# Protein composition of whole cells of the marine diplonemid Paradiplonema papillatum [1-428 of 1714]

Paradiplonema papillatum (formerly Diplonema papillatum) is a marine diplonemid flagellate. Diplonemids are close relatives of trypanosomes and are among the most abundant protists in the ocean. The cells were grown axenically in sea-salt medium with a little horse serum and yeast extract, harvested in late exponential phase and digested whole as a reference for subcellular fractions.

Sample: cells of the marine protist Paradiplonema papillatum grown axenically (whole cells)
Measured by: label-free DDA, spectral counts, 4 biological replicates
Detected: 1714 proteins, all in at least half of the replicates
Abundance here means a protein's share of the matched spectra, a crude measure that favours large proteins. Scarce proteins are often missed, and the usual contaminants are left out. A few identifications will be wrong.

DIPPA_12368.mRNA.1: 0.95%; DIPPA_28762.mRNA.1: 0.93%; Heat shock 70 kDa protein (DIPPA_22115.mRNA.1): 0.88%; Glutamate dehydrogenase 2 (DIPPA_30827.mRNA.1): 0.82%; DIPPA_00705.mRNA.1: 0.78%; Elongation factor 2 (DIPPA_12141.mRNA.1): 0.78%; DIPPA_05931.mRNA.1: 0.77%; DIPPA_15717.mRNA.1: 0.62%; ATP synthase subunit beta mitochondrial (DIPPA_22100.mRNA.1): 0.59%; Myosin-I heavy chain (DIPPA_32821.mRNA.1): 0.58%; DIPPA_23146.mRNA.1: 0.51%; DIPPA_11297.mRNA.1: 0.5%; Isocitrate dehydrogenase 2 (DIPPA_33563.mRNA.1): 0.5%; DIPPA_70165.mRNA.1: 0.49%; Aconitate hydratase 3 mitochondrial (DIPPA_07820.mRNA.1): 0.47%; argonaute-like protein 1 (DIPPA_09821.mRNA.1): 0.47%; 5-methyltetrahydropteroyltriglutamate--homocysteine methyltransferase (DIPPA_15658.mRNA.1): 0.47%; hypothetical protein (DIPPA_25904.mRNA.1): 0.46%; Endoplasmin homolog (DIPPA_25876.mRNA.1): 0.45%; DIPPA_05161.mRNA.1: 0.44%; Probable citrate synthase mitochondrial (DIPPA_07423.mRNA.1): 0.44%; DIPPA_11063.mRNA.1: 0.4%; Luminal-binding protein 4 (DIPPA_22280.mRNA.1): 0.39%; DIPPA_19810.mRNA.1: 0.39%; Chaperonin HSP60, mitochondrial (DIPPA_01753.mRNA.1): 0.39%; DIPPA_04057.mRNA.1: 0.38%; Probable ATP-citrate synthase (DIPPA_21793.mRNA.1): 0.37%; Aconitate hydratase B (DIPPA_19939.mRNA.1): 0.37%.
DIPPA_26119.mRNA.1: 0.37%; S-adenosylmethionine synthase (DIPPA_23023.mRNA.1): 0.36%; DIPPA_35624.mRNA.1: 0.36%; DIPPA_26973.mRNA.1: 0.35%; ATP-dependent RNA helicase DBP2 (DIPPA_33414.mRNA.1): 0.35%; Glutamate dehydrogenase 2 (DIPPA_30830.mRNA.1): 0.33%; Calreticulin (DIPPA_34765.mRNA.1): 0.33%; Fatty acid synthase subunit beta (FAS I) (DIPPA_23635.mRNA.1): 0.33%; Protein disulfide-isomerase (DIPPA_15896.mRNA.1): 0.32%; DIPPA_07822.mRNA.1: 0.32%; DIPPA_23476.mRNA.1: 0.32%; DIPPA_27834.mRNA.1: 0.31%; Heat shock 70 kDa protein 14 (DIPPA_06821.mRNA.1): 0.31%; DIPPA_05326.mRNA.1: 0.3%; Cell division cycle protein 48 homolog (DIPPA_03893.mRNA.1): 0.3%; DIPPA_24804.mRNA.1: 0.3%; hypothetical protein (DIPPA_22900.mRNA.1): 0.29%; Heat shock 70 kDa protein, mitochondrial (DIPPA_35596.mRNA.1): 0.29%; Dihydrolipoyl dehydrogenase (DIPPA_01402.mRNA.1): 0.29%; Transaldolase 1 (DIPPA_34173.mRNA.1): 0.28%; hypothetical protein (DIPPA_05719.mRNA.1): 0.28%; cytochrome C oxidase subunit IV putative (DIPPA_22841.mRNA.1): 0.28%; mRNA export factor elf1 (DIPPA_03543.mRNA.1): 0.27%; DIPPA_26414.mRNA.1: 0.27%; DIPPA_11695.mRNA.1: 0.27%; DIPPA_13427.mRNA.1: 0.26%; hypothetical protein (DIPPA_08223.mRNA.1): 0.25%; Fructose-bisphosphate aldolase glycosomal (DIPPA_30805.mRNA.1): 0.25%.
Enolase (DIPPA_01831.mRNA.1): 0.25%; DIPPA_10731.mRNA.1: 0.25%; V-type proton ATPase catalytic subunit A (DIPPA_35328.mRNA.1): 0.24%; DIPPA_16497.mRNA.1: 0.24%; DIPPA_35123.mRNA.1: 0.23%; Polyadenylate-binding protein cytoplasmic and nuclear (DIPPA_27155.mRNA.1): 0.23%; Acetyl-CoA carboxylase 1 (DIPPA_21452.mRNA.1): 0.23%; Pyruvate dehydrogenase E1 component (DIPPA_31725.mRNA.1): 0.23%; DIPPA_10720.mRNA.1: 0.23%; DIPPA_09352.mRNA.1: 0.23%; Group 1 truncated hemoglobin GlbN (DIPPA_03199.mRNA.1): 0.22%; DIPPA_11052.mRNA.1: 0.22%; 40S ribosomal protein S2-2 (DIPPA_10826.mRNA.1): 0.22%; 40S ribosomal protein S6 (DIPPA_12519.mRNA.1): 0.22%; DIPPA_22291.mRNA.1: 0.22%; 60S ribosomal protein L7 (DIPPA_31879.mRNA.1): 0.22%; ATP-dependent RNA helicase DDX60 (DIPPA_08914.mRNA.1): 0.21%; DIPPA_12052.mRNA.1: 0.21%; Pyruvate phosphate dikinase (DIPPA_24119.mRNA.1): 0.21%; ATP synthase gamma chain (DIPPA_19982.mRNA.1): 0.21%; Malate dehydrogenase 2 mitochondrial (DIPPA_02342.mRNA.1): 0.21%; DIPPA_12372.mRNA.1: 0.21%; hypothetical protein (DIPPA_12072.mRNA.1): 0.21%; DIPPA_34874.mRNA.1: 0.2%; Staphylococcal nuclease domain-containing protein 1 (DIPPA_04546.mRNA.1): 0.2%; hypothetical protein (DIPPA_18919.mRNA.1): 0.2%; Serine hydroxymethyltransferase 4 (DIPPA_04599.mRNA.1): 0.2%; hypothetical protein (DIPPA_25972.mRNA.1): 0.2%.
Clathrin heavy chain (DIPPA_18917.mRNA.1): 0.2%; V-type proton ATPase subunit B (DIPPA_35614.mRNA.1): 0.2%; DIPPA_05599.mRNA.1: 0.2%; Glyoxysomal fatty acid beta-oxidation multifunctional protein MFP-a (DIPPA_17914.mRNA.1): 0.2%; Mitochondrial phosphate carrier protein (DIPPA_01572.mRNA.1): 0.2%; hypothetical protein (DIPPA_06919.mRNA.1): 0.2%; ERBB-3 BINDING PROTEIN 1 (DIPPA_13474.mRNA.1): 0.19%; hypothetical protein TM35_000481390 (DIPPA_30843.mRNA.1): 0.19%; Chaperone protein ClpB1 (DIPPA_09584.mRNA.1): 0.19%; hypothetical protein DQ04_02681100 (DIPPA_09499.mRNA.1): 0.19%; Flagellar Member 1 (DIPPA_29380.mRNA.1): 0.19%; DIPPA_01198.mRNA.1: 0.19%; DIPPA_16888.mRNA.1: 0.19%; Sulfate adenylyltransferase (DIPPA_28752.mRNA.1): 0.18%; hypothetical protein (DIPPA_08220.mRNA.1): 0.18%; DIPPA_13585.mRNA.1: 0.18%; Phosphoenolpyruvate carboxykinase (DIPPA_10947.mRNA.1): 0.18%; Casein kinase I (DIPPA_00833.mRNA.1): 0.18%; Succinyl-CoA ligase subunit beta (DIPPA_13681.mRNA.1): 0.18%; DIPPA_16555.mRNA.1: 0.18%; DIPPA_23181.mRNA.1: 0.18%; DIPPA_14118.mRNA.1: 0.18%; Aspartate aminotransferase mitochondrial (DIPPA_01513.mRNA.1): 0.18%; DIPPA_18039.mRNA.1: 0.18%; NAD(P)H azoreductase (DIPPA_25126.mRNA.1): 0.18%; hypothetical protein (DIPPA_32260.mRNA.1): 0.18%; DIPPA_31049.mRNA.1: 0.18%; DIPPA_16498.mRNA.1: 0.18%.
T-complex protein 1 subunit gamma (DIPPA_31861.mRNA.1): 0.18%; DEAD-box ATP-dependent RNA helicase 8 (DIPPA_33173.mRNA.1): 0.18%; conserved hypothetical protein (DIPPA_20247.mRNA.1): 0.18%; Polyadenylate-binding protein cytoplasmic and nuclear (DIPPA_14793.mRNA.1): 0.17%; 60S ribosomal protein L8-1 (DIPPA_11530.mRNA.1): 0.17%; Protein P18 mitochondrial (DIPPA_25906.mRNA.1): 0.17%; Glutathione S-transferase 1 isoform D (DIPPA_20103.mRNA.1): 0.17%; DIPPA_27167.mRNA.1: 0.17%; DIPPA_17054.mRNA.1: 0.17%; Kinesin heavy chain (DIPPA_33869.mRNA.1): 0.17%; DIPPA_11523.mRNA.1: 0.17%; Beta-hexosaminidase 1 (DIPPA_16808.mRNA.1): 0.17%; Uncharacterized RNA-binding protein C328.05 (DIPPA_35723.mRNA.1): 0.17%; Fumarylacetoacetase (DIPPA_05630.mRNA.1): 0.17%; T-complex protein 1 subunit eta (DIPPA_02852.mRNA.1): 0.17%; Chaperone protein DnaK (DIPPA_01837.mRNA.1): 0.17%; hypothetical protein DQ04_01051070 (DIPPA_25050.mRNA.1): 0.16%; DIPPA_01852.mRNA.1: 0.16%; 40S ribosomal protein S7 (DIPPA_05840.mRNA.1): 0.16%; Ubiquinol-cytochrome-c reductase complex core protein 2 mitochondrial (DIPPA_08341.mRNA.1): 0.16%; Phosphoenolpyruvate carboxykinase (DIPPA_15475.mRNA.1): 0.16%; hypothetical protein (DIPPA_20803.mRNA.1): 0.16%; Peptidyl-prolyl cis-trans isomerase (DIPPA_16866.mRNA.1): 0.16%; Glyceraldehyde-3-phosphate dehydrogenase (DIPPA_18294.mRNA.1): 0.16%; 40S ribosomal protein S5 (DIPPA_24838.mRNA.1): 0.16%; DIPPA_04069.mRNA.1: 0.16%; 187-kDa microtubule-associated protein AIR9 (DIPPA_17318.mRNA.1): 0.16%; DIPPA_20787.mRNA.1: 0.16%.
Phosphoribosylaminoimidazole-succinocarboxamide synthase (DIPPA_22516.mRNA.1): 0.16%; Histone H2B.1 (DIPPA_26292.mRNA.1): 0.16%; DIPPA_22788.mRNA.1: 0.16%; DIPPA_09249.mRNA.1: 0.16%; hypothetical protein (DIPPA_08808.mRNA.1): 0.16%; DIPPA_00523.mRNA.1: 0.15%; Putative K(+)-stimulated pyrophosphate-energized sodium pump (DIPPA_04508.mRNA.1): 0.15%; DIPPA_06286.mRNA.1: 0.15%; DIPPA_00907.mRNA.1: 0.15%; DIPPA_31383.mRNA.1: 0.15%; Hsp70-Hsp90 organizing protein 3 (DIPPA_10363.mRNA.1): 0.15%; DIPPA_12062.mRNA.1: 0.15%; Cytosolic isocitrate dehydrogenase (DIPPA_26172.mRNA.1): 0.15%; 60S ribosomal protein L11-1 (DIPPA_24802.mRNA.1): 0.15%; DIPPA_12097.mRNA.1: 0.15%; 6-phosphogluconate dehydrogenase decarboxylating (DIPPA_04617.mRNA.1): 0.15%; T-complex protein 1 subunit delta (DIPPA_15213.mRNA.1): 0.15%; hypothetical protein TraAM80_06864 (DIPPA_05558.mRNA.1): 0.15%; DIPPA_20584.mRNA.1: 0.15%; hypothetical protein (DIPPA_06714.mRNA.1): 0.15%; Viral cathepsin (DIPPA_13417.mRNA.1): 0.15%; TNF receptor-associated protein 1 homolog mitochondrial (DIPPA_21889.mRNA.1): 0.15%; hypothetical protein (DIPPA_33465.mRNA.1): 0.15%; T-complex protein 1 subunit alpha (DIPPA_20291.mRNA.1): 0.15%; Probable eukaryotic initiation factor 4A (DIPPA_31884.mRNA.1): 0.15%; hypothetical protein (DIPPA_18784.mRNA.1): 0.15%; T-complex protein 1 subunit beta (DIPPA_07327.mRNA.1): 0.14%; DIPPA_08536.mRNA.1: 0.14%.
DIPPA_22978.mRNA.1: 0.14%; 40S ribosomal protein S1-A (DIPPA_07834.mRNA.1): 0.14%; Myosin heavy chain kinase A (DIPPA_09481.mRNA.1): 0.14%; Aldose reductase B (DIPPA_16334.mRNA.1): 0.14%; DIPPA_09048.mRNA.1: 0.14%; Alpha-aminoadipic semialdehyde synthase (DIPPA_30110.mRNA.1): 0.14%; DIPPA_11407.mRNA.1: 0.14%; 60S ribosomal protein L10 (DIPPA_05673.mRNA.1): 0.14%; Adenylate kinase (DIPPA_53701.mRNA.1): 0.14%; Alpha-xylosidase (DIPPA_30608.mRNA.1): 0.14%; hypothetical protein (DIPPA_20329.mRNA.1): 0.14%; 60S acidic ribosomal protein P0-1 (DIPPA_21500.mRNA.1): 0.14%; DIPPA_21649.mRNA.1: 0.14%; conserved hypothetical protein (DIPPA_07010.mRNA.1): 0.14%; 60S ribosomal protein L25 (DIPPA_21520.mRNA.1): 0.14%; hypothetical protein (DIPPA_32269.mRNA.1): 0.14%; Probable methylmalonate-semialdehyde dehydrogenase mitochondrial (DIPPA_00717.mRNA.1): 0.14%; Propionyl-CoA carboxylase beta chain (DIPPA_15560.mRNA.1): 0.14%; DIPPA_26290.mRNA.1: 0.14%; DIPPA_32536.mRNA.1: 0.14%; DIPPA_07851.mRNA.1: 0.13%; Polypyrimidine tract-binding protein homolog 3 (DIPPA_04140.mRNA.1): 0.13%; Probable UDP-galactopyranose mutase (DIPPA_16694.mRNA.1): 0.13%; DIPPA_16539.mRNA.1: 0.13%; Protein SCP160 (DIPPA_06236.mRNA.1): 0.13%; Adenosine kinase (DIPPA_30173.mRNA.1): 0.13%; Probable glutaryl-CoA dehydrogenase mitochondrial (DIPPA_19946.mRNA.1): 0.13%; ATP-dependent RNA helicase uap56 (DIPPA_22663.mRNA.1): 0.13%.
Propionyl-CoA carboxylase alpha chain mitochondrial (DIPPA_21851.mRNA.1): 0.13%; hypothetical protein (DIPPA_10221.mRNA.1): 0.13%; Acetyl-CoA carboxylase (DIPPA_34053.mRNA.1): 0.13%; 2-amino-3-ketobutyrate coenzyme A ligase (DIPPA_30438.mRNA.1): 0.13%; Malate synthase G (DIPPA_25797.mRNA.1): 0.13%; 60S ribosomal protein L15 (DIPPA_03970.mRNA.1): 0.12%; Nitrile-specifier protein 5 (DIPPA_03615.mRNA.1): 0.12%; Probable protein disulfide-isomerase A6 (DIPPA_26895.mRNA.1): 0.12%; DIPPA_03337.mRNA.1: 0.12%; DIPPA_29966.mRNA.1: 0.12%; 40S ribosomal protein SA (DIPPA_07808.mRNA.1): 0.12%; Protein disulfide-isomerase like 2-1 (DIPPA_22292.mRNA.1): 0.12%; Coronin-A (DIPPA_10360.mRNA.1): 0.12%; hypothetical protein (DIPPA_09931.mRNA.1): 0.12%; Serine hydroxymethyltransferase 2 (DIPPA_03786.mRNA.1): 0.12%; 40S ribosomal protein S10-1 (DIPPA_07837.mRNA.1): 0.12%; 60S ribosomal protein L18a-2 (DIPPA_06574.mRNA.1): 0.12%; hypothetical protein (DIPPA_30384.mRNA.1): 0.12%; Putative G3BP-like protein (DIPPA_18314.mRNA.1): 0.12%; DIPPA_23040.mRNA.1: 0.12%; 40S ribosomal protein S4 (DIPPA_19654.mRNA.1): 0.12%; 40S ribosomal protein S4 (DIPPA_30862.mRNA.1): 0.12%; Acetyl-CoA acetyltransferase (DIPPA_21400.mRNA.1): 0.12%; hypothetical protein (DIPPA_04459.mRNA.1): 0.12%; Kinesin-3 (DIPPA_28298.mRNA.1): 0.12%; hypothetical protein (DIPPA_01128.mRNA.1): 0.12%; DIPPA_26090.mRNA.1: 0.12%; Acyl-CoA-binding protein (DIPPA_25346.mRNA.1): 0.12%.
hypothetical protein TraAM80_02996 (DIPPA_23529.mRNA.1): 0.12%; DIPPA_33940.mRNA.1: 0.12%; Phosphoglycerate kinase glycosomal (DIPPA_32830.mRNA.1): 0.12%; DEAD-box ATP-dependent RNA helicase 53 (DIPPA_12740.mRNA.1): 0.12%; V-type proton ATPase subunit C (DIPPA_00848.mRNA.1): 0.12%; Transketolase (DIPPA_03297.mRNA.1): 0.12%; T-complex protein 1 subunit zeta 1 (DIPPA_26600.mRNA.1): 0.12%; hypothetical protein (DIPPA_12869.mRNA.1): 0.12%; Sorbitol dehydrogenase (DIPPA_23822.mRNA.1): 0.12%; hypothetical protein (DIPPA_00681.mRNA.1): 0.12%; hypothetical protein (DIPPA_07473.mRNA.1): 0.11%; Tryptophan 2 3-dioxygenase 2 (DIPPA_07332.mRNA.1): 0.11%; DIPPA_14880.mRNA.1: 0.11%; DIPPA_10177.mRNA.1: 0.11%; Probable histone H2A.4 (DIPPA_32825.mRNA.1): 0.11%; DIPPA_04799.mRNA.1: 0.11%; hypothetical protein TraAM80_08378 partial (DIPPA_29967.mRNA.1): 0.11%; 40S ribosomal protein S16 (DIPPA_21522.mRNA.1): 0.11%; 60S ribosomal protein L14-A (DIPPA_09334.mRNA.1): 0.11%; DIPPA_24574.mRNA.1: 0.11%; Glutathione-independent glyoxalase HSP31 (DIPPA_11681.mRNA.1): 0.11%; DIPPA_03831.mRNA.1: 0.11%; DIPPA_12943.mRNA.1: 0.11%; nuclear segregation protein putative (DIPPA_34398.mRNA.1): 0.11%; Quinone oxidoreductase (DIPPA_00946.mRNA.1): 0.11%; DIPPA_30351.mRNA.1: 0.11%; DIPPA_22991.mRNA.1: 0.11%; 40S ribosomal protein S23 (DIPPA_30013.mRNA.1): 0.11%.
Choline O-acetyltransferase (DIPPA_20479.mRNA.1): 0.11%; Glutathione S-transferase 4 (DIPPA_11797.mRNA.1): 0.11%; hypothetical protein (DIPPA_25752.mRNA.1): 0.11%; hypothetical protein (DIPPA_26908.mRNA.1): 0.11%; DIPPA_00924.mRNA.1: 0.11%; DIPPA_23253.mRNA.1: 0.11%; Probable electron transfer flavoprotein subunit alpha mitochondrial (DIPPA_21838.mRNA.1): 0.11%; 14-3-3 protein 2 (DIPPA_34873.mRNA.1): 0.11%; conserved hypothetical protein (DIPPA_02896.mRNA.1): 0.11%; DIPPA_31510.mRNA.1: 0.11%; CBL-interacting protein kinase 23 (DIPPA_16986.mRNA.1): 0.1%; hypothetical protein (DIPPA_03408.mRNA.1): 0.1%; hypothetical protein (DIPPA_09473.mRNA.1): 0.1%; Aqualysin-1 (DIPPA_29124.mRNA.1): 0.1%; DIPPA_00207.mRNA.1: 0.1%; GTP-binding nuclear protein spi1 (DIPPA_28055.mRNA.1): 0.1%; hypothetical protein (DIPPA_34761.mRNA.1): 0.1%; hypothetical protein (DIPPA_24837.mRNA.1): 0.1%; DIPPA_02413.mRNA.1: 0.1%; #MITO 1 HMMTOP #PFAM - #BLASTP_UNIREF90 0.0 Putative uncharacterized protein (TR73504__c1_g1_i1__m.13508): 0.1%; Methylcrotonoyl-CoA carboxylase subunit alpha mitochondrial (DIPPA_27157.mRNA.1): 0.099%; Probable methylmalonyl-CoA mutase mitochondrial (DIPPA_34833.mRNA.1): 0.099%; Putative serine/threonine-protein kinase A (DIPPA_20303.mRNA.1): 0.098%; Ketol-acid reductoisomerase mitochondrial (DIPPA_08251.mRNA.1): 0.098%; Kynurenine 3-monooxygenase (DIPPA_08774.mRNA.1): 0.098%; Alcohol dehydrogenase class-3 (DIPPA_29361.mRNA.1): 0.098%; Cytochrome c (DIPPA_21729.mRNA.1): 0.097%; DIPPA_02535.mRNA.1: 0.097%.
Calcium-transporting ATPase sarcoplasmic/endoplasmic reticulum type (DIPPA_19759.mRNA.1): 0.096%; Succinate dehydrogenase flavoprotein subunit 1 mitochondrial (DIPPA_14400.mRNA.1): 0.096%; Stress-induced-phosphoprotein 1 (DIPPA_02112.mRNA.1): 0.096%; DIPPA_02934.mRNA.1: 0.096%; Coenzyme A disulfide reductase (DIPPA_17749.mRNA.1): 0.096%; DIPPA_19186.mRNA.1: 0.096%, found in 3 of 4; Superoxide dismutase (DIPPA_05570.mRNA.1): 0.095%; High mobility group B protein 13 (DIPPA_17448.mRNA.1): 0.095%; DIPPA_08178.mRNA.1: 0.095%; DIPPA_35877.mRNA.1: 0.094%, found in 3 of 4; DIPPA_02697.mRNA.1: 0.094%; DIPPA_11393.mRNA.1: 0.094%; hypothetical protein (DIPPA_06546.mRNA.1): 0.094%; DIPPA_15568.mRNA.1: 0.094%; hypothetical protein (DIPPA_33179.mRNA.1): 0.094%; DIPPA_26691.mRNA.1: 0.094%; 40S ribosomal protein S18 (DIPPA_24880.mRNA.1): 0.093%; DIPPA_25625.mRNA.1: 0.093%; ADP-ribosylation factor-like protein 3 (DIPPA_31791.mRNA.1): 0.093%; hypothetical protein conserved (DIPPA_04502.mRNA.1): 0.093%; Guanosine nucleotide diphosphate dissociation inhibitor 2 (DIPPA_16038.mRNA.1): 0.092%; DIPPA_15765.mRNA.1: 0.091%; BTB/POZ domain-containing protein At2g30600 (DIPPA_31694.mRNA.1): 0.091%; DIPPA_02880.mRNA.1: 0.091%; DIPPA_26141.mRNA.1: 0.091%; DIPPA_09505.mRNA.1: 0.091%; Protein disulfide-isomerase-like protein EhSep2 (DIPPA_11165.mRNA.1): 0.091%; hypothetical protein (DIPPA_31912.mRNA.1): 0.091%.
Long-chain-fatty-acid--CoA ligase 2 (DIPPA_24346.mRNA.1): 0.09%; DIPPA_27160.mRNA.1: 0.089%; hypothetical protein DQ04_01741090 (DIPPA_16978.mRNA.1): 0.089%; DIPPA_14260.mRNA.1: 0.089%; DIPPA_06407.mRNA.1: 0.089%; Glutathione S-transferase (DIPPA_21605.mRNA.1): 0.089%; Prohibitin-6 mitochondrial (DIPPA_33450.mRNA.1): 0.089%; hypothetical protein (DIPPA_04466.mRNA.1): 0.089%; DIPPA_18431.mRNA.1: 0.089%; Cytochrome b5 (DIPPA_24243.mRNA.1): 0.088%; hypothetical protein (DIPPA_10966.mRNA.1): 0.088%, found in 3 of 4; DIPPA_01301.mRNA.1: 0.088%; hypothetical protein (DIPPA_12115.mRNA.1): 0.087%; Cytochrome b-c1 complex subunit Rieske-3 mitochondrial (DIPPA_08181.mRNA.1): 0.087%; SCF ubiquitin ligase complex protein SKP1a (DIPPA_18549.mRNA.1): 0.087%; DIPPA_32106.mRNA.1: 0.087%; hypothetical protein (DIPPA_04963.mRNA.1): 0.086%; DIPPA_27868.mRNA.1: 0.086%; Protein elav (DIPPA_06235.mRNA.1): 0.086%; DIPPA_15219.mRNA.1: 0.086%; DIPPA_21784.mRNA.1: 0.086%; DIPPA_11061.mRNA.1: 0.086%; Protein decapping 5 (DIPPA_06896.mRNA.1): 0.086%; hypothetical protein (DIPPA_01494.mRNA.1): 0.086%; DIPPA_08356.mRNA.1: 0.086%; Histidine ammonia-lyase (DIPPA_12822.mRNA.1): 0.085%; Superoxide dismutase (DIPPA_27907.mRNA.1): 0.084%; DIPPA_08156.mRNA.1: 0.084%, found in 3 of 4.
Small glutamine-rich tetratricopeptide repeat-containing protein (DIPPA_12515.mRNA.1): 0.084%; hypothetical protein (DIPPA_14792.mRNA.1): 0.084%; DNA-binding protein HEXBP (DIPPA_27716.mRNA.1): 0.084%; 60S ribosomal protein L35-3 (DIPPA_13603.mRNA.1): 0.083%; Polyadenylate-binding protein cytoplasmic and nuclear (DIPPA_09508.mRNA.1): 0.083%; Proteasome subunit alpha type-6 (DIPPA_15780.mRNA.1): 0.082%; Cyclohexane-1-carbonyl-CoA dehydrogenase (DIPPA_14626.mRNA.1): 0.082%; Cycloartenol-C-24-methyltransferase 1 (DIPPA_00335.mRNA.1): 0.082%; DIPPA_18714.mRNA.1: 0.082%; Proteasome subunit alpha type-7 (DIPPA_26007.mRNA.1): 0.082%; NAD-dependent malic enzyme (DIPPA_21388.mRNA.1): 0.082%; Methionyl-tRNA formyltransferase (DIPPA_28502.mRNA.1): 0.082%; Probable nucleoredoxin 3 (DIPPA_12133.mRNA.1): 0.081%; Polypyrimidine tract-binding protein homolog 3 (DIPPA_20017.mRNA.1): 0.081%; DIPPA_31673.mRNA.1: 0.081%; Serine carboxypeptidase-like 40 (DIPPA_17558.mRNA.1): 0.081%; 3-ketoacyl-CoA thiolase 1 peroxisomal (DIPPA_09479.mRNA.1): 0.081%; 40S ribosomal protein S19-1 (DIPPA_24815.mRNA.1): 0.081%; hypothetical protein Tco025E_06130 (DIPPA_07446.mRNA.1): 0.081%; Asparagine--tRNA ligase cytoplasmic (DIPPA_00466.mRNA.1): 0.08%; DIPPA_24980.mRNA.1: 0.08%; Major vault protein (DIPPA_33974.mRNA.1): 0.08%; hypothetical protein (DIPPA_16184.mRNA.1): 0.08%; 60S ribosomal protein L17 (DIPPA_07823.mRNA.1): 0.08%; Probable enoyl-CoA hydratase echA8 (DIPPA_19588.mRNA.1): 0.08%; DIPPA_14774.mRNA.1: 0.079%; DIPPA_35326.mRNA.1: 0.079%; 2-aminomuconic 6-semialdehyde dehydrogenase (DIPPA_01401.mRNA.1): 0.079%.
Tripeptidyl-peptidase sed3 (DIPPA_26194.mRNA.1): 0.079%; Probable vacuolar protease A (DIPPA_27140.mRNA.1): 0.078%; Alanine--tRNA ligase (DIPPA_17145.mRNA.1): 0.078%; V-type proton ATPase subunit a2 (DIPPA_28059.mRNA.1): 0.078%; Alternative oxidase mitochondrial (DIPPA_09286.mRNA.1): 0.077%; Putative dTDP-D-glucose 4 6-dehydratase (DIPPA_25791.mRNA.1): 0.077%; Dolichyl-diphosphooligosaccharide--protein glycosyltransferase subunit 1A (DIPPA_04848.mRNA.1): 0.077%; hypothetical protein TraAM80_06864 (DIPPA_02040.mRNA.1): 0.077%; Peptidyl-prolyl cis-trans isomerase B (DIPPA_02090.mRNA.1): 0.077%; DIPPA_15650.mRNA.1: 0.076%; DIPPA_16944.mRNA.1: 0.076%; DIPPA_10718.mRNA.1: 0.076%; Probable ornithine aminotransferase (DIPPA_25060.mRNA.1): 0.076%; Major vault protein (DIPPA_21414.mRNA.1): 0.076%; Eukaryotic translation initiation factor 5A-3 (DIPPA_06388.mRNA.1): 0.076%; Bifunctional purine biosynthesis protein ADE17 (DIPPA_30071.mRNA.1): 0.075%; Sex-lethal homolog (DIPPA_24260.mRNA.1): 0.075%; DIPPA_30670.mRNA.1: 0.075%; hypothetical protein conserved (DIPPA_11233.mRNA.1): 0.075%; DIPPA_07979.mRNA.1: 0.075%; hypothetical protein (DIPPA_08085.mRNA.1): 0.075%; DIPPA_17669.mRNA.1: 0.075%; DIPPA_19148.mRNA.1: 0.074%; Probable NADH dehydrogenase (DIPPA_25108.mRNA.1): 0.074%; DIPPA_08083.mRNA.1: 0.074%; DIPPA_24026.mRNA.1: 0.074%; Inosine-5'-monophosphate dehydrogenase (DIPPA_26423.mRNA.1): 0.074%; DIPPA_05103.mRNA.1: 0.074%.
hypothetical protein (DIPPA_30383.mRNA.1): 0.074%; Triosephosphate isomerase (DIPPA_24847.mRNA.1): 0.074%; Dolichyl-diphosphooligosaccharide--protein glycosyltransferase 48 kDa subunit (DIPPA_02461.mRNA.1): 0.074%; Argininosuccinate synthase (DIPPA_28917.mRNA.1): 0.073%; DIPPA_10741.mRNA.1: 0.073%; 40S ribosomal protein S6 (DIPPA_30300.mRNA.1): 0.073%; Succinyl-CoA ligase subunit alpha-1 mitochondrial (DIPPA_07860.mRNA.1): 0.073%; DIPPA_22287.mRNA.1: 0.072%; ADP ATP carrier protein (DIPPA_22119.mRNA.1): 0.072%; UDP-glucose 6-dehydrogenase 5 (DIPPA_04064.mRNA.1): 0.072%; NAD(P) transhydrogenase subunit alpha (DIPPA_31986.mRNA.1): 0.072%; T-complex protein 1 subunit epsilon (DIPPA_26297.mRNA.1): 0.072%; Multidrug resistance protein 1 (DIPPA_20659.mRNA.1): 0.071%; Very-long-chain (3R)-3-hydroxyacyl-CoA dehydratase hpo-8 (DIPPA_24809.mRNA.1): 0.071%; Ribonucleoside-diphosphate reductase large subunit (DIPPA_02869.mRNA.1): 0.071%; hypothetical protein (DIPPA_01165.mRNA.1): 0.071%; 60S ribosomal protein L34 (DIPPA_09663.mRNA.1): 0.071%; Cruzipain (DIPPA_00903.mRNA.1): 0.071%; GrpE protein homolog mitochondrial (DIPPA_21495.mRNA.1): 0.071%; DIPPA_30675.mRNA.1: 0.07%; DIPPA_28257.mRNA.1: 0.07%; Cold shock domain-containing protein 4 (DIPPA_07694.mRNA.1): 0.07%; hypothetical protein (DIPPA_06559.mRNA.1): 0.07%; DIPPA_24265.mRNA.1: 0.07%; NADH-cytochrome b5 reductase 2 (DIPPA_03340.mRNA.1): 0.07%; Protein patched homolog 3 (DIPPA_34378.mRNA.1): 0.07%; Dapdiamide synthesis protein DdaC (DIPPA_07144.mRNA.1): 0.07%; Eukaryotic translation initiation factor 3 subunit L (DIPPA_31238.mRNA.1): 0.07%.
hypothetical protein (DIPPA_20646.mRNA.1): 0.07%; Obg-like ATPase 1 (DIPPA_21916.mRNA.1): 0.07%; hypothetical protein (DIPPA_28515.mRNA.1): 0.069%; hypothetical protein (DIPPA_12128.mRNA.1): 0.069%; DIPPA_14459.mRNA.1: 0.069%; Apoptosis inhibitor 5-like protein API5 (DIPPA_20627.mRNA.1): 0.069%; Flagellar calcium-binding protein (DIPPA_00528.mRNA.1): 0.069%; Heparanase-like protein 1 (DIPPA_15806.mRNA.1): 0.069%.

The most abundant proteins include general chaperones (HSP70, endoplasmin, BiP, calreticulin), elongation factor 2 and mitochondrial energy enzymes such as aconitase, citrate synthase and the ATP synthase beta subunit. Many of the top-ranked proteins carry no functional annotation, which is typical of this little-studied lineage. Names come from sequence similarity to proteins of other organisms.